== Tsn (Translin), Rattus norvegicus ==

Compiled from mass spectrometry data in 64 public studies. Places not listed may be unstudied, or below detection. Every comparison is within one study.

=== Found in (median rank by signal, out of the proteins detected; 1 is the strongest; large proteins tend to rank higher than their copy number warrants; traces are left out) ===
  cultured neuronal cells [no. 370 of 6300 (1 study)]
  RCS cells [no. 360 of 3400 (1 study)]
  PC12 cells [no. 420 of 3700 (2 studies, 320 to 520)]
  INS-1E cells [no. 640 of 6300 (2 studies, 350 to 930)]
  cochlea [no. 360 of 2000 (1 study)]
  testis [no. 540 of 4400 (2 studies, 510 to 570)]
  thymus [no. 560 of 3800 (1 study)]
  heart primordium [no. 840 of 7200 (1 study)]
  primitive heart tube [no. 900 of 7100 (1 study)]
  trigeminal ganglion [no. 760 of 4800 (1 study)]
  frontal cortex [no. 950 of 5800 (2 studies, 810 to 1100)]
  cardiac fibroblasts [no. 670 of 2800 (1 study)]
  cardiomyocytes [no. 760 of 3500 (2 studies, 670 to 840)]
  Sertoli cells [no. 910 of 4400 (1 study)]
  astrocytes [no. 840 of 3700 (1 study)]
  lung [no. 1300 of 7600 (2 studies, 1200 to 1400)]
  spermatids [no. 1000 of 4200 (1 study)]
  INS-1 cells [no. 1100 of 5000 (1 study)]
  cortical neurons [no. 930 of 3300 (2 studies, 590 to 1300)]
  ependymal cells [no. 550 of 1100 (1 study)]
  spermatocytes [no. 1100 of 4300 (1 study)]
  NR8383 cells [no. 1400 of 6000 (1 study)]
  cardiomyocyte-neuron co-culture [no. 990 of 2500 (1 study)]
  medial prefrontal cortex [no. 1400 of 4500 (1 study)]
  hippocampus [no. 1400 of 4600 (8 studies, middle half 1200 to 2000)]
  liver [no. 1300 of 4100 (5 studies, 760 to 2400)]
  skeletal muscle [no. 1400 of 3400 (1 study)]
  cerebellum molecular layer [no. 1700 of 5100 (1 study)]
  kidney [no. 1900 of 6200 (4 studies, 1600 to 2000)]
  cerebellar white matter [no. 1700 of 4900 (1 study)]
  right atrium [no. 1900 of 5700 (1 study)]
  nucleus accumbens [no. 1900 of 5900 (2 studies, 1600 to 2200)]
  neurointermediate lobe of pituitary [no. 2200 of 7400 (2 studies)]
  spinal cord [no. 2200 of 6700 (2 studies, 1400 to 2900)]
  neocortex [no. 1500 of 3300 (1 study)]
  oligodendrocyte precursor cells [no. 1600 of 3400 (1 study)]
  left atrium [no. 2200 of 5600 (1 study)]
  bone marrow mesenchymal stromal cells [no. 2500 of 7300 (1 study)]
  heart [no. 2100 of 4500 (6 studies, 1100 to 3000)]
  brain [no. 1800 of 3300 (5 studies, 1100 to 2200)]
  heart left ventricle [no. 1900 of 3400 (3 studies, 1700 to 2300)]
  R28 cells [no. 2100 of 4200 (1 study)]
  left ventricle [no. 2400 of 5400 (1 study)]
  prostate [no. 2100 of 3900 (1 study)]
  kidney tubules [no. 2600 of 5900 (1 study)]
  right ventricle [no. 2500 of 5300 (1 study)]
  atrial cardiomyocytes [no. 2500 of 4400 (1 study)]
  glomerulus [no. 3000 of 6200 (1 study)]
  medial amygdala [no. 2600 of 4500 (1 study)]

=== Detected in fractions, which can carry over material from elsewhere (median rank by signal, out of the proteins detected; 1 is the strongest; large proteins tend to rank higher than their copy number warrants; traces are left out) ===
  INS-1E cells, cytoplasm [no. 160 of 6800 (1 study)]
  cultured neuronal cells, culture medium [no. 460 of 2900 (1 study)]
  frontal cortex, synaptosomes [no. 1400 of 6700 (1 study)]
  INS-1E cells, membranes [no. 2100 of 9300 (1 study)]
  INS-1E cells, nucleus [no. 2700 of 9300 (1 study)]

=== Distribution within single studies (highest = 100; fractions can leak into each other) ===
  testis 100, skeletal muscle 31, lung 31, kidney 30
  testis 100, brain 39, kidney 20, liver 17
  fractions of INS-1E cells: cytoplasm 100, whole 31, membranes 4, nucleus 3

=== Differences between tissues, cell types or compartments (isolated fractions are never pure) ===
  Rattus norvegicus | brain vs liver | 1.9x higher (n=3)
  Rattus norvegicus INS-1E cells | cytoplasm vs total lysate | 2x higher (n=3)
  Rattus norvegicus INS-1E cells | membrane fraction vs total lysate | 9.9x lower (n=3)
  Rattus norvegicus INS-1E cells | nucleus vs total lysate | 12x lower (n=3)
  Rattus norvegicus | testis vs kidney | 3.4x higher (n=4)
  Rattus norvegicus | testis vs liver | 5x higher (n=3)